**Glycine max LOC100785827 (ATP-dependent Clp protease proteolytic subunit)**

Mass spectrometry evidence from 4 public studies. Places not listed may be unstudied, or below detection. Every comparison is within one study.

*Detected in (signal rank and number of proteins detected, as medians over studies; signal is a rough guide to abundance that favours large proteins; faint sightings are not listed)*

leaf  rank 1000 of 4500 (2 studies, 810 to 1200)
radicle  rank 1600 of 3100 (1 study)
root  rank 2500 of 5500 (1 study)